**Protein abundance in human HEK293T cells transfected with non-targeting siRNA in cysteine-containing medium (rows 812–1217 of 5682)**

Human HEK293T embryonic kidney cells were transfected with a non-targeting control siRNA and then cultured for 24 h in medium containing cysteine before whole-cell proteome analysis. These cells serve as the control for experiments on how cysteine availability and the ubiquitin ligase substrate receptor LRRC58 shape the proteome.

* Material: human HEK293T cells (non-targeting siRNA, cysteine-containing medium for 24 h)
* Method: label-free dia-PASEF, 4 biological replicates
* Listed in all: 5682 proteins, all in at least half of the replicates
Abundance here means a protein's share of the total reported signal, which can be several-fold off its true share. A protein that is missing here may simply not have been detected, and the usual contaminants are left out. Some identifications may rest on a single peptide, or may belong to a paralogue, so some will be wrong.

ELAVL1: 0.017%; LIMA1: 0.017%; GMNN: 0.017%; RBIS: 0.017%; CLTC: 0.017%; CLIC1: 0.017%; UBE2N: 0.017%; ASDURF: 0.017%; MRPL42: 0.017%; ZC3H4: 0.017%; RSL1D1: 0.017%; SPAG9: 0.017%; PSMA4: 0.017%; SCOC: 0.017%; POLR2J/POLR2J3: 0.017%; PHAX: 0.017%; MAP1B: 0.017%; PHF6: 0.017%; HPRT1: 0.017%; EFHD2: 0.017%; RPL27: 0.017%; LSM14A: 0.017%; ADAR: 0.017%; AARS1: 0.017%.
SON: 0.017%; SSU72: 0.017%; RPS16: 0.017%; RPS23: 0.017%; UBXN7: 0.017%; TUT4: 0.017%; RTF1: 0.017%; RPL18: 0.017%; PSMD1: 0.017%; TALDO1: 0.017%; SF3B4: 0.017%; PPP2R1A: 0.017%; RHOA: 0.017%; C1orf122: 0.017%; GSTO1: 0.017%; HBS1L: 0.017%; ISY1: 0.017%; C8orf33: 0.017%; MRPL40: 0.017%; TACC3: 0.016%; ZNF324: 0.016%, seen in 3 of 4; NUBP1: 0.016%; CIAO1: 0.016%; NAMPT: 0.016%.
CUSTOS: 0.016%; EIF3D: 0.016%; ARF4: 0.016%; MDC1: 0.016%; CFL2: 0.016%; SF3A3: 0.016%; LEO1: 0.016%; DAZAP1: 0.016%; RSRC2: 0.016%; FLYWCH2: 0.016%; NUDT21: 0.016%; LSM12: 0.016%; SRRT: 0.016%; ACYP1: 0.016%; RPL32: 0.016%; UTP14A: 0.016%; PPP1R12A: 0.016%; FTSJ3: 0.016%; CGGBP1: 0.016%; FXN: 0.016%; WDR77: 0.016%; GART: 0.016%; LDHAL6B: 0.016%; LGALS1: 0.016%.
EIF3B: 0.016%; MAPK1: 0.016%; ISYNA1: 0.016%; KGD4: 0.016%; SNRPB2: 0.016%; EIF3C: 0.016%; MEA1: 0.016%; MAX: 0.016%; PDCD6IP: 0.016%; ANXA2: 0.015%; MIEN1: 0.015%; LSM1: 0.015%; GATD3: 0.015%; SNRPD3: 0.015%; LSM4: 0.015%; TOX4: 0.015%; NDUFS4: 0.015%; TRMT112: 0.015%; RAB1A: 0.015%; NELFE: 0.015%; NUP98: 0.015%; EML4: 0.015%; RALY: 0.015%; ATP5ME: 0.015%.
BLOC1S2: 0.015%; RNF126: 0.015%; RPS9: 0.015%; NKAP: 0.015%; PSMB7: 0.015%; TP53: 0.015%; THOC3: 0.015%; BOD1: 0.015%; FLNB: 0.015%; RPS2: 0.015%; CNOT3: 0.015%; ESD: 0.015%; ATP5F1B: 0.015%; ZC3H18: 0.015%; HP1BP3: 0.015%; C9orf78: 0.015%; SZRD1: 0.015%; PSMB1: 0.015%; NDUFV2: 0.015%; SNRPE: 0.015%; POLR2J2: 0.015%; TBCB: 0.015%; EFTUD2: 0.015%; SNRPB: 0.015%.
RPL35A: 0.015%; GARS1: 0.015%; NCOA1: 0.015%; HCFC1: 0.014%; NOP2: 0.014%; YARS1: 0.014%; CDK2AP1: 0.014%; SNRNP27: 0.014%; FDX1: 0.014%; POLR2D: 0.014%; HDDC2: 0.014%; SLC25A5: 0.014%; RPL3: 0.014%; KNOP1: 0.014%; CSDE1: 0.014%; FASN: 0.014%; NPEPPS: 0.014%; PSMF1: 0.014%; TMX1: 0.014%; HYOU1: 0.014%; MLLT11: 0.014%; CHORDC1: 0.014%; PPIH: 0.014%; KIAA1143: 0.014%.
APEX1: 0.014%; TCEAL4: 0.014%; RCC1: 0.014%; EBNA1BP2: 0.014%; RECQL5: 0.014%, seen in 3 of 4; BCCIP: 0.014%; B2M: 0.014%; RUFY1: 0.014%; LIN52: 0.014%; RNPS1: 0.014%; RNF113A: 0.014%; PRPF19: 0.014%; AK1: 0.014%; RUVBL1: 0.014%; WDR44: 0.014%; SRM: 0.014%; ACBD7: 0.014%; RPL9: 0.014%; CSE1L: 0.014%; NOL12: 0.014%; NCAPH: 0.014%; SP1: 0.014%; MTHFD1: 0.014%; CHMP4A: 0.014%.
LONP1: 0.014%; CEP170: 0.014%; PRKAR2A: 0.014%; FUBP3: 0.014%; ARPC1A: 0.014%; REXO2: 0.014%; AKT1S1: 0.014%; IGF2BP1: 0.014%; DCTN6: 0.014%; EIF5B: 0.014%; AKR1A1: 0.014%; CRIPT: 0.014%; MECP2: 0.014%; SFSWAP: 0.014%; RBM10: 0.014%; USP10: 0.013%; RPL10: 0.013%; RNF7: 0.013%; TCERG1: 0.013%; UBE2A: 0.013%; GOLGB1: 0.013%; FAM133B: 0.013%; INIP: 0.013%; EIF5: 0.013%.
CD2AP: 0.013%; PAK2: 0.013%; PPIL3: 0.013%; GYG1: 0.013%; RPS24: 0.013%; PUF60: 0.013%; PAF1: 0.013%; UBE2D3: 0.013%; SDF4: 0.013%; ERP44: 0.013%; MXRA7: 0.013%; AKR1B1: 0.013%; GON7: 0.013%; TFG: 0.013%; SSR1: 0.013%; RBM26: 0.013%; LZTFL1: 0.013%; TMA16: 0.013%; GEMIN6: 0.013%; TCF12: 0.013%; CIAO2B: 0.013%; RTN4: 0.013%; C15orf40: 0.013%; CHMP2B: 0.013%.
RPA2: 0.013%; UBR7: 0.013%; ATP1A1: 0.013%; DYNC1LI1: 0.013%; DSTN: 0.013%; NFU1: 0.013%; EIF2S2: 0.013%; KTN1: 0.013%; VTA1: 0.013%; ZNF638: 0.013%; DDX46: 0.013%; HNRNPH2: 0.013%; BSDC1: 0.013%; DSG2: 0.013%; NDUFA2: 0.013%; CAND1: 0.013%; RABL6: 0.013%; TOP1: 0.013%; TSC22D2: 0.013%; CKAP2: 0.013%; MRGBP: 0.013%; UBAP2: 0.013%; NUP93: 0.012%; POTEF: 0.012%.
ATP5F1E/ATP5F1EP2: 0.012%; PHB1: 0.012%; FKBP10: 0.012%; LYAR: 0.012%; OTUB1: 0.012%; GRSF1: 0.012%; SEPTIN2: 0.012%; WBP4: 0.012%; ESF1: 0.012%; ZC3H14: 0.012%; SURF2: 0.012%; CSRP2: 0.012%; EIF4A2: 0.012%; DNTTIP2: 0.012%; ZNF503: 0.012%; HSPA4L: 0.012%; GIGYF2: 0.012%; SMN1: 0.012%; CDC73: 0.012%; ATIC: 0.012%; TSC22D4: 0.012%; PSMD13: 0.012%; PHF23: 0.012%; PRPS1: 0.012%.
GPALPP1: 0.012%; PAFAH1B3: 0.012%; SF3A2: 0.012%; ACTR1A: 0.012%; DNAJA1: 0.012%; PSMA7: 0.012%; GID8: 0.012%; BCL7A: 0.012%; ADD1: 0.012%; IWS1: 0.012%; WASHC2A: 0.012%; ARF5: 0.012%; RPRD1B: 0.012%; RNF181: 0.012%; METAP2: 0.012%; HNRNPUL1: 0.012%; RNF214: 0.012%; EIF5A2: 0.012%, seen in 3 of 4; CREB1: 0.012%; RPL15: 0.012%; NOP56: 0.012%; CALCOCO1: 0.012%; REPS1: 0.012%; ATP6V1F: 0.012%.
SKIC8: 0.012%; CAAP1: 0.012%; CLINT1: 0.012%; POLR2C: 0.012%; AKAP8L: 0.012%; UBE2I: 0.012%; GPATCH8: 0.012%; DDA1: 0.012%; PAFAH1B1: 0.012%; RIF1: 0.011%; TUBB2B: 0.011%; PPP4R2: 0.011%; POLR1G: 0.011%; QRICH1: 0.011%; NOP58: 0.011%; TPX2: 0.011%; IKBKG: 0.011%; CDK12: 0.011%; CTCF: 0.011%; MEPCE: 0.011%; GRWD1: 0.011%; SLC4A1AP: 0.011%; GCN1: 0.011%; ATXN2: 0.011%.
DDB1: 0.011%; STAU1: 0.011%; ZNF318: 0.011%; YAP1: 0.011%; SLC3A2: 0.011%; ATP6V1E1: 0.011%; AP3S1: 0.011%; NCBP3: 0.011%; TARS1: 0.011%; DOHH: 0.011%; UBA2: 0.011%; CBS: 0.011%; IPO5: 0.011%; LARP4B: 0.011%; AIP: 0.011%; EIF3F: 0.011%; C1orf52: 0.011%; NUP153: 0.011%; PNISR: 0.011%; CKAP4: 0.011%; BLVRA: 0.011%; TP53BP1: 0.011%; HDLBP: 0.011%; AKAP8: 0.011%.
SNX12: 0.011%; VCL: 0.011%; ABI1: 0.011%; PPP1R12C: 0.011%; SARS1: 0.011%; SEC16A: 0.011%; UPF1: 0.011%; RBM33: 0.011%; COPB2: 0.011%; RNASET2: 0.011%; LRRFIP2: 0.011%; AHSA1: 0.011%; PSMD14: 0.011%; ZC3H8: 0.011%; ILF2: 0.011%; PGD: 0.011%; PSMA3: 0.011%; EIF3H: 0.011%; EPB41L3: 0.011%; RBMS2: 0.011%; ANXA7: 0.011%; BOLA1: 0.011%; VAMP3: 0.011%; GNB1: 0.011%.
ZCCHC8: 0.011%; NUDT3: 0.011%; SELENOF: 0.011%; AFDN: 0.011%; SDHAF4: 0.011%; EIF4G2: 0.011%; SLC16A1: 0.011%; GPATCH4: 0.011%; MED29: 0.01%; FSAF1: 0.01%; NBN: 0.01%; SLC1A5: 0.01%; DNAJB12: 0.01%; SNX5: 0.01%; TARDBP: 0.01%; UFD1: 0.01%; CHAF1A: 0.01%; PCLAF: 0.01%; RSRC1: 0.01%; NOSIP: 0.01%; CRELD2: 0.01%; SETD7: 0.01%; OSTF1: 0.01%; PSMB2: 0.01%.
TAF10: 0.01%; PAPOLA: 0.01%; SDHAF2: 0.01%; RPE: 0.01%; ITGB1: 0.01%; JUN: 0.01%; RPL13A: 0.01%; CCDC117: 0.01%; BORCS7: 0.01%; RPL14: 0.01%; EIF1AD: 0.01%; USO1: 0.01%; DPH3: 0.01%; RBM6: 0.01%; RAB14: 0.01%; XPO1: 0.01%; NDUFA5: 0.01%; UBE2V1: 0.01%; NEFL: 0.01%; SCAF1: 0.01%; API5: 0.01%; RANBP2: 0.01%.